Title: Danio rerio Very-long-chain (3R)-3-hydroxyacyl-CoA dehydratase (hacd3) [Q7SY06]

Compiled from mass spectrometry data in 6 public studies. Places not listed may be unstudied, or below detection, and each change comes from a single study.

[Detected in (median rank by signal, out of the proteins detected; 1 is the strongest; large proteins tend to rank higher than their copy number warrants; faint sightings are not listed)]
larval trunk; no. 610 of 5700 (1 study)
liver; no. 1300 of 5200 (1 study)
PAC2 cells; no. 2000 of 6400 (1 study)
embryo; no. 2400 of 7700 (1 study)
larva; no. 3700 of 6000 (1 study)
atrium; no. 3600 of 5300 (1 study)